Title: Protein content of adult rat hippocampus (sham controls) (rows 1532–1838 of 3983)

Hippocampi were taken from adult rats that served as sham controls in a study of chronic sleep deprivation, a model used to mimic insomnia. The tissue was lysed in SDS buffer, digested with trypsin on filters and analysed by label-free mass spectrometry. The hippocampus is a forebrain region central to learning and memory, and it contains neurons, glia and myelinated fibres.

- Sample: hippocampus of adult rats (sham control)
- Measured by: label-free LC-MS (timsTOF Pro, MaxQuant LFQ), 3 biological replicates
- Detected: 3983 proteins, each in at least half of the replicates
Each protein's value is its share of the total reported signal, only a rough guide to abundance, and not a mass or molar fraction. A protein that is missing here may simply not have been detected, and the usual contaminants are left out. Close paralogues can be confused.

- Map6d1 – MAP6 domain containing 1 — 60 ppm
- Cul2 – Cullin 2 — 60 ppm
- Ilf2 – Interleukin enhancer binding factor 2 — 60 ppm
- Rimbp2 – RIM binding protein 2, isoform CRA_b — 59 ppm
- Sorbs2 – Sorbin and SH3 domain containing 2 — 59 ppm
- Camkk2 – Calcium/calmodulin-dependent protein kinase kinase 2 — 59 ppm
- EIF3I – Eukaryotic translation initiation factor 3 subunit I — 59 ppm
- Csnk2a2 – Casein kinase 2, alpha prime polypeptide — 59 ppm
- Galk1 – Galactokinase 1 — 59 ppm
- Mcu – Calcium uniporter protein — 59 ppm
- Rps10 – Small ribosomal subunit protein eS10 — 59 ppm
- Mfn2 – Mitofusin 2 — 59 ppm
- Elavl2 – ELAV-like protein — 59 ppm
- Hpcal1 – Hippocalcin-like 1, isoform CRA_a — 59 ppm
- Htt – Huntingtin — 58 ppm
- Vps4a – vesicle-fusing ATPase — 58 ppm
- Cul1 – Cullin 1 — 58 ppm
- rCG_36790 – Diacylglycerol kinase — 58 ppm
- Erc1 – ELKS/Rab6-interacting/CAST family member 1 — 58 ppm
- Eif3j – Eukaryotic translation initiation factor 3 subunit J — 58 ppm
- Akap1 – A-kinase anchoring protein 1 — 58 ppm
- Iqgap2 – IQ motif containing GTPase activating protein 2 — 58 ppm
- Snx5 – Sorting nexin-5 — 58 ppm
- Pgcp – Carboxypeptidase Q — 58 ppm
- Ttc7b – Tetratricopeptide repeat domain 7B — 58 ppm
- Hadh – Hydroxyacyl-coenzyme A dehydrogenase, mitochondrial — 58 ppm
- Hmox2 – heme oxygenase (biliverdin-producing) — 58 ppm
- Slc24a2 – Solute carrier family 24 (Sodium/potassium/calcium exchanger), member 2 — 58 ppm
- Ubap2l – Ubiquitin associated protein 2-like — 58 ppm
- rCG_61762 – RCG61762, isoform CRA_b — 58 ppm
- Gabrb1 – Gamma-aminobutyric acid (GABA-A) receptor, subunit beta 1 — 58 ppm
- Eci1 – Enoyl-CoA delta isomerase 1 — 58 ppm
- RGD1309709_predicted – Similar to FLJ00022 protein (Predicted) — 58 ppm
- Rras2 – RCG40097 — 58 ppm
- Tnpo2 – Transportin 2 — 57 ppm
- Sult4a1 – Sulfotransferase — 57 ppm
- ATP8 – ATP synthase protein 8 — 57 ppm
- Xpo7 – Exportin 7 — 57 ppm
- rCG_33311 – Methionine adenosyltransferase 2 subunit beta — 57 ppm
- Capns1 – Calpain, small subunit 1 — 57 ppm
- rCG_63708 – Large ribosomal subunit protein uL6 — 57 ppm
- Nlgn3 – Neuroligin 3 — 57 ppm
- Pak2 – Serine/threonine-protein kinase PAK 2 — 57 ppm
- Ddx6 – DEAD-box helicase 6 — 57 ppm
- Eif4e – Eukaryotic translation initiation factor 4E — 57 ppm
- rCG_58553 – Sorting nexin-3 — 57 ppm
- Nipsnap3a – Nipsnap homolog 3B — 57 ppm
- Dlgap3 – DLG associated protein 3 — 57 ppm
- Rbbp7 – Retinoblastoma binding protein 7, isoform CRA_c — 57 ppm
- Nop58 – NOP58 ribonucleoprotein — 57 ppm
- Grk2 – G protein-coupled receptor kinase — 57 ppm
- Atp9a – Phospholipid-transporting ATPase — 57 ppm
- Carmil2 – Capping protein regulator and myosin 1 linker 2 — 56 ppm
- Ap1g1 – AP-1 complex subunit gamma — 56 ppm
- Atxn10 – Ataxin-10 — 56 ppm
- Unc13a – Unc-13 homolog A — 56 ppm
- Abce1 – ATP binding cassette subfamily E member 1 — 56 ppm
- Rab11fip5 – RAB11 family interacting protein 5 — 56 ppm
- Psmd5 – 26S proteasome non-ATPase regulatory subunit 5 — 56 ppm
- Slc30a3 – Probable proton-coupled zinc antiporter SLC30A3 — 56 ppm
- Eif1 – Eukaryotic translation initiation factor 1 — 56 ppm
- Acad8 – Acyl-CoA dehydrogenase family, member 8 — 56 ppm
- Hspa2 – Heat shock-related 70 kDa protein 2 — 56 ppm
- Flna_predicted – Filamin, alpha (Predicted), isoform CRA_b — 56 ppm
- Rps25 – 40S ribosomal protein S25 — 56 ppm
- Pgam5 – Serine/threonine-protein phosphatase PGAM5, mitochondrial — 56 ppm
- Dnaja3 – Tid-1 long isoform — 56 ppm
- Stk24 – Serine/threonine-protein kinase 24 — 56 ppm
- Rpl3 – Ribosomal protein L3 — 56 ppm
- Ppp2r5c – Serine/threonine-protein phosphatase 2A 56 kDa regulatory subunit — 55 ppm
- Osbpl1a – Oxysterol-binding protein — 55 ppm
- Rbm14 – RNA binding motif protein 14 — 55 ppm
- Atad3a – ATPase family AAA domain-containing protein 3A — 55 ppm
- RGD1562691_predicted – ATP-dependent (S)-NAD(P)H-hydrate dehydratase — 55 ppm
- Oga – Protein O-GlcNAcase — 55 ppm
- Co – Cytochrome c oxidase subunit 1 — 55 ppm
- Grm5 – Glutamate receptor, metabotropic 5, isoform CRA_b — 55 ppm
- Micos13 – MICOS complex subunit MIC13 — 55 ppm
- Hnrnpll – Heterogeneous nuclear ribonucleoprotein L-like — 55 ppm
- Pcyt2 – ethanolamine-phosphate cytidylyltransferase — 55 ppm
- Btbd8 – RCG57190 — 55 ppm
- Exoc8 – Exocyst complex component 8 — 54 ppm
- Hint3 – Histidine triad nucleotide binding protein 3 — 54 ppm
- Mff – Mitochondrial fission factor — 54 ppm
- Arhgap23 – Rho GTPase activating protein 23 — 54 ppm
- Arcn1 – Coatomer subunit delta — 54 ppm
- Hnrnpf – Heterogeneous nuclear ribonucleoprotein F — 54 ppm
- LOC290651 – Inositol-3-phosphate synthase 1 — 54 ppm
- Ist1 – IST1 homolog — 54 ppm
- Psme1 – Proteasome activator subunit 1 — 54 ppm
- Inpp4a – phosphatidylinositol-3,4-bisphosphate 4-phosphatase — 54 ppm
- Arf6 – ADP-ribosylation factor 6 — 54 ppm
- Dag1 – Dystroglycan 1 — 54 ppm
- Shisa6 – Shisa family member 6 — 54 ppm
- Rtraf – RNA transcription, translation and transport factor protein — 53 ppm
- Agc1 – Aggrecan 1, isoform CRA_c — 53 ppm
- Rgs14 – Regulator of G-protein signaling 14 — 53 ppm
- MGC95092 – Similar to phospholysine phosphohistidine inorganic pyrophosphate phosphata (5M590) — 53 ppm
- Ewsr1 – EWS RNA-binding protein 1 — 53 ppm
- Rap1b – small monomeric GTPase — 53 ppm
- Nisch – Nischarin — 53 ppm
- Cox7c – Cytochrome c oxidase subunit 7C, mitochondrial — 53 ppm
- Septin5 – Septin — 53 ppm
- rCG_53036 – RCG53036, isoform CRA_a — 53 ppm
- Dock4 – Dedicator of cytokinesis 4 — 53 ppm
- Smpdl3b – Acid sphingomyelinase-like phosphodiesterase — 53 ppm
- Rhot1 – Mitochondrial Rho GTPase — 53 ppm
- Nmt1 – Glycylpeptide N-tetradecanoyltransferase — 53 ppm
- Fbxl16 – F-box and leucine-rich repeat protein 16 — 53 ppm
- rCG_20392 – RCG20392, isoform CRA_b — 53 ppm
- Cmas – N-acylneuraminate cytidylyltransferase — 53 ppm
- rCG_51181 – Glycine cleavage system H protein — 52 ppm
- Hist2h3c2 – Histone H3 — 52 ppm
- Hp – Haptoglobin — 52 ppm
- Cyb5r1 – NADH-cytochrome b5 reductase 1 — 52 ppm
- Atp1b3 – Sodium/potassium-transporting ATPase subunit beta — 52 ppm
- Fkbp2_predicted – peptidylprolyl isomerase — 52 ppm
- Wdr48_predicted – WD repeat-containing protein 48 — 52 ppm
- Ftl1 – Ferritin — 52 ppm
- Cacnb4 – Calcium voltage-gated channel auxiliary subunit beta 4 — 52 ppm
- Lypla2 – palmitoyl-protein hydrolase — 52 ppm
- Tppp3 – Tubulin polymerization-promoting protein family member 3 — 51 ppm
- Gorasp2 – Golgi reassembly-stacking protein 2-like — 51 ppm
- Pdia4 – Protein disulfide-isomerase A4 — 51 ppm
- Ptrf_predicted – Polymerase I and transcript release factor (Predicted) — 51 ppm
- Necab1 – N-terminal EF-hand calcium binding protein 1 — 51 ppm
- Pdpk1 – 3-phosphoinositide-dependent protein kinase 1 — 51 ppm
- rCG_25644 – RCG25644, isoform CRA_b — 51 ppm
- Fubp1 – Far upstream element binding protein 1 — 51 ppm
- Tmem30a – Cell cycle control protein — 51 ppm
- Psmd14 – Proteasome 26S subunit, non-ATPase 14 — 51 ppm
- Htra2 – HtrA serine peptidase 2 — 51 ppm
- Ube1c – NEDD8-activating enzyme E1 catalytic subunit — 51 ppm
- Rab39a – RAB39A, member RAS oncogene family — 51 ppm
- rCG_25673 – RCG25673, isoform CRA_c — 51 ppm
- Cops7a – COP9 signalosome subunit 7A — 50 ppm
- rCG_62637 – RCG62637, isoform CRA_a — 50 ppm
- U2af2 – Splicing factor U2AF subunit — 50 ppm
- Rpl22 – Ribosomal protein L22 — 50 ppm
- Eif3g – Eukaryotic translation initiation factor 3 subunit G — 50 ppm
- Ppp6c – Serine/threonine-protein phosphatase — 50 ppm
- Comt – Catechol O-methyltransferase — 50 ppm
- Timm10 – Mitochondrial import inner membrane translocase subunit — 50 ppm
- Tsc22d1 – TSC22 domain family, member 1 — 50 ppm
- Snrpd2 – Small nuclear ribonucleoprotein Sm D2 — 50 ppm
- Map1s – BPY2 interacting protein 1 (Predicted), isoform CRA_b — 50 ppm
- rCG_42210 – Ribosomal protein L15 — 50 ppm
- Olfm1 – Olfactomedin 1, isoform CRA_a — 50 ppm
- Suclg2 – Succinate-CoA ligase subunit beta — 50 ppm
- Ctnna1 – Catenin (Cadherin associated protein), alpha 1 — 49 ppm
- Eif4g1 – Eukaryotic translation initiation factor 4 gamma, 1 — 49 ppm
- Anp32b – Acidic leucine-rich nuclear phosphoprotein 32 family member B — 49 ppm
- Vgf – Neurosecretory protein VGF — 49 ppm
- rCG_44212 – RCG44212, isoform CRA_a — 49 ppm
- Alyref – Aly/REF export factor — 49 ppm
- Pgp – Glycerol-3-phosphate phosphatase — 49 ppm
- Pdk3_mapped – Protein-serine/threonine kinase — 49 ppm
- Prkar1b – cAMP-dependent protein kinase type I-beta regulatory subunit — 49 ppm
- Pfdn5 – Prefoldin 5 (Predicted), isoform CRA_a — 49 ppm
- Hdgf – Heparin binding growth factor — 49 ppm
- Nedd4a – E3 ubiquitin-protein ligase — 49 ppm
- Ethe1_predicted – Ethylmalonic encephalopathy 1 (Predicted) — 49 ppm
- Asah1 – ceramidase — 49 ppm
- Prkacb_predicted – cAMP-dependent protein kinase — 49 ppm
- Cops5 – COP9 (Constitutive photomorphogenic) homolog, subunit 5 (Arabidopsis thaliana) — 49 ppm
- Nme3 – Nucleoside diphosphate kinase — 49 ppm
- Mpp1 – 55 kDa erythrocyte membrane protein — 48 ppm
- Dnaja4 – DnaJ (Hsp40) homolog, subfamily A, member 4 — 48 ppm
- Yjefn3 – YjeF N-terminal domain containing 3 — 48 ppm
- Rab3b – Ras-related protein Rab-3 — 48 ppm
- Nucks1 – Nuclear ubiquitous casein and cyclin-dependent kinase substrate 1 — 48 ppm
- Gsta4 – glutathione transferase — 48 ppm
- Plxnb1 – Plexin B1 — 48 ppm
- Cuta – Divalent cation tolerant protein CUTA, isoform CRA_c — 48 ppm
- Snrpd3 – Small nuclear ribonucleoprotein Sm D3 — 48 ppm
- Grn – Granulin, isoform CRA_g — 48 ppm
- Abhd12 – Lysophosphatidylserine lipase ABHD12 — 48 ppm
- Kyat1 – Kynurenine--oxoglutarate transaminase 1 — 48 ppm
- Grin2a – Glutamate receptor — 48 ppm
- Myadm – Myadm protein — 48 ppm
- Numbl – Numb-like protein — 48 ppm
- Kit – Mast/stem cell growth factor receptor — 48 ppm
- Srgap2 – SLIT-ROBO Rho GTPase-activating protein 2 — 48 ppm
- Tra2b – Transformer 2 beta homolog — 48 ppm
- rCG_43751 – Methylmalonyl-CoA mutase, mitochondrial — 48 ppm
- Calu – Calumenin — 48 ppm
- Trappc3 – Trafficking protein particle complex subunit — 48 ppm
- Dnajb11 – DnaJ heat shock protein family (Hsp40) member B11 — 47 ppm
- Tomm40 – Translocase of outer mitochondrial membrane 40 — 47 ppm
- Bcas3 – BCAS3, microtubule associated cell migration factor — 47 ppm
- RGD1307128 – Similar to RIKEN cDNA 2810002D13 — 47 ppm
- Ssb – Sjogren syndrome antigen B, isoform CRA_b — 47 ppm
- Sgtb – Small glutamine rich tetratricopeptide repeat co-chaperone beta — 47 ppm
- Api5 – Api5 protein — 47 ppm
- rCG_57098 – RCG57098, isoform CRA_b — 47 ppm
- Sord – Sorbitol dehydrogenase — 47 ppm
- Pde4d – 3',5'-cyclic-AMP phosphodiesterase 4D — 47 ppm
- Mprip – Myosin phosphatase Rho interacting protein — 47 ppm
- Hectd4 – HECT domain E3 ubiquitin protein ligase 4 — 47 ppm
- Sipa1l1 – Signal-induced proliferation-associated 1 like 1, isoform CRA_b — 47 ppm
- Gart – Trifunctional purine biosynthetic protein adenosine-3 — 47 ppm
- Serpinh1 – Serpin H1 — 47 ppm
- Gak – Cyclin G associated kinase — 46 ppm
- Lamp1 – Lysosomal-associated membrane protein 1 — 46 ppm
- Sec13l1 – SEC13-like 1 (S. cerevisiae), isoform CRA_b — 46 ppm
- Aspa – Aspartoacylase, isoform CRA_c — 46 ppm
- Prune1 – Exopolyphosphatase PRUNE1 — 46 ppm
- Pdcd6 – Programmed cell death 6 — 46 ppm
- Ndufa11 – NADH dehydrogenase [ubiquinone] 1 alpha subcomplex subunit 11 — 46 ppm
- Mtarc2 – Mitochondrial amidoxime reducing component 2 — 46 ppm
- Hspg2 – Heparan sulfate proteoglycan 2 — 46 ppm
- P20767 – Ig lambda-2 chain C region — 46 ppm
- Fsd1 – Fsd1 protein — 46 ppm
- rCG_20240 – RCG20240, isoform CRA_a — 46 ppm
- Eif4g3 – Eukaryotic translation initiation factor 4 gamma, 3 — 46 ppm
- Hdhd2 – Immediate early response 3-interacting protein 1 — 45 ppm
- Gmpr – GMP reductase — 45 ppm
- Actr10 – Actin related protein 10 — 45 ppm
- Apex1 – DNA-(apurinic or apyrimidinic site) endonuclease — 45 ppm
- Nfs1 – Cysteine desulfurase — 45 ppm
- Limch1 – LIM and calponin homology domains 1 — 45 ppm
- Rangap1 – RAN GTPase activating protein 1 — 45 ppm
- Psmd9 – 26S proteasome non-ATPase regulatory subunit 9 — 45 ppm
- Sf3b3 – Splicing factor 3b, subunit 3 — 45 ppm
- Cenpv – Centromere protein V — 45 ppm
- Inpp1 – Inositol polyphosphate-1-phosphatase — 45 ppm
- Aldh3a2 – Aldehyde dehydrogenase — 45 ppm
- Chn1 – Chimerin 1 — 45 ppm
- RGD1561636 – Large ribosomal subunit protein eL38 — 45 ppm
- Wdr77 – Methylosome protein WDR77 — 45 ppm
- Mrpl1 – Mitochondrial ribosomal protein L1 — 45 ppm
- Lmo7 – LIM domain 7 — 45 ppm
- Gclc – Glutamate--cysteine ligase — 45 ppm
- Spr – Sepiapterin reductase — 45 ppm
- Rheb – Ras homolog enriched in brain, isoform CRA_a — 45 ppm
- Cd82 – Tetraspanin — 45 ppm
- Acp6 – Acid phosphatase 6, lysophosphatidic — 45 ppm
- Exoc2 – Exocyst complex component 2 — 45 ppm
- Hace1 – HECT domain and ankyrin repeat containing, E3 ubiquitin protein ligase 1 — 44 ppm
- Plcl1 – Inactive phospholipase C-like protein 1 — 44 ppm
- Cd59b – CD59 molecule — 44 ppm
- Me2_predicted – Malic enzyme — 44 ppm
- Nova2 – NOVA alternative splicing regulator 2 — 44 ppm
- rCG_23681 – Activated RNA polymerase II transcriptional coactivator p15 — 44 ppm
- RGD1562046_predicted – Acylglycerol kinase, mitochondrial — 44 ppm
- Carhsp1 – Calcium regulated heat stable protein 1, isoform CRA_a — 44 ppm
- Stx6 – Syntaxin 6 — 44 ppm
- Pik3r4_predicted – non-specific serine/threonine protein kinase — 44 ppm
- Ap3s1 – AP complex subunit sigma — 44 ppm
- Ubqln1 – Ubiquilin 1, isoform CRA_b — 44 ppm
- rCG_38346 – Large proline-rich protein BAG6 — 44 ppm
- Grm2 – Glutamate metabotropic receptor 2 — 44 ppm
- Nudt11 – diphosphoinositol-polyphosphate diphosphatase — 44 ppm
- rCG_32197 – Prefoldin subunit 4 — 44 ppm
- Sdhc – Succinate dehydrogenase cytochrome b560 subunit, mitochondrial — 44 ppm
- Acsl3 – Acyl-CoA synthetase long-chain family member 3 — 44 ppm
- rCG_27985 – Adenosylhomocysteinase — 44 ppm
- Cars_predicted – cysteine--tRNA ligase — 44 ppm
- Spag9 – Sperm associated antigen 9 — 44 ppm
- Sdcbp – Syntenin-1 — 44 ppm
- Safb – Scaffold attachment factor B — 44 ppm
- Tspan7 – Tetraspanin — 44 ppm
- Gna13 – Guanine nucleotide-binding protein subunit alpha-13 — 43 ppm
- Gmds – GDP-mannose 4,6-dehydratase — 43 ppm
- Vps26 – Vacuolar protein sorting 26 (Yeast), isoform CRA_a — 43 ppm
- rCG_33788 – Large ribosomal subunit protein eL30 — 43 ppm
- Bcl2l13 – BCL2 like 13 — 43 ppm
- C19h1orf198 – Similar to RIKEN cDNA 2310022B05 — 43 ppm
- Acss1 – Acetyl-coenzyme A synthetase — 43 ppm
- Slc7a5 – Solute carrier family 7 (Cationic amino acid transporter, y+ system), member 5 — 43 ppm
- Fnbp1 – Formin-binding protein 1 — 43 ppm
- Kif3b – Kinesin-like protein — 43 ppm
- Vat1l – Vesicle amine transport 1-like — 43 ppm
- Elp1 – Elongator complex protein 1 — 43 ppm
- Fn3krp – protein-ribulosamine 3-kinase — 43 ppm
- Braf – non-specific serine/threonine protein kinase — 43 ppm
- Mccc1 – Methylcrotonoyl-CoA carboxylase 1 — 43 ppm
- Aplp2 – Amyloid beta precursor like protein 2 — 43 ppm
- Nae1 – NEDD8-activating enzyme E1 regulatory subunit — 43 ppm
- Kras – V-Ki-ras2 Kirsten rat sarcoma viral oncogene homolog — 43 ppm
- Map7d2 – MAP7 domain containing 2 — 43 ppm
- Adgrl3 – Adhesion G protein-coupled receptor L3 — 43 ppm
- Fam120a – Family with sequence similarity 120A — 43 ppm
- RGD1304816_predicted – peptidylprolyl isomerase — 43 ppm
- Cpeb2_predicted – Cytoplasmic polyadenylation element binding protein 2 (Predicted) — 43 ppm
- rCG_51056 – RCG51056, isoform CRA_a — 43 ppm
- Sh3glb1 – SH3 domain -containing GRB2-like endophilin B1 — 43 ppm
- Q91ZE7 – Anion exchange protein — 42 ppm
- Daam1 – Dishevelled associated activator of morphogenesis 1 — 42 ppm
- Qki – Protein quaking-like — 42 ppm
- Eif2s2 – Eukaryotic translation initiation factor 2 subunit beta — 42 ppm
- Akt3 – non-specific serine/threonine protein kinase — 42 ppm
- Eif4a3 – Eukaryotic initiation factor 4A-III — 42 ppm
- Q64LD0 – RNA helicase — 42 ppm
- Ndufb7 – NADH dehydrogenase [ubiquinone] 1 beta subcomplex subunit 7 — 42 ppm
- Camsap2 – Calmodulin regulated spectrin-associated protein family, member 2 — 42 ppm
- Dgkz – Diacylglycerol kinase — 42 ppm
- Gabbr2 – Gamma-aminobutyric acid type B receptor subunit 2 — 42 ppm
- Ctnnd1_predicted – Catenin (Cadherin associated protein), delta 1 (Predicted), isoform CRA_a — 42 ppm
- G3bp1 – G3BP stress granule assembly factor 1 — 42 ppm
- Txn2 – Thioredoxin 2, isoform CRA_b — 42 ppm
- Tsta3_predicted – GDP-L-fucose synthase — 42 ppm
- Fam114a2 – Family with sequence similarity 114, member A2 — 42 ppm
- LOC308650 – Similar to Murine homolog of human ftp-3, isoform CRA_a — 42 ppm
- Gnai3 – Guanine nucleotide binding protein alpha inhibiting 3 — 42 ppm
- Shmt2 – Serine hydroxymethyltransferase — 42 ppm
- LOC100362814 – RIKEN cDNA D430041D05 gene — 42 ppm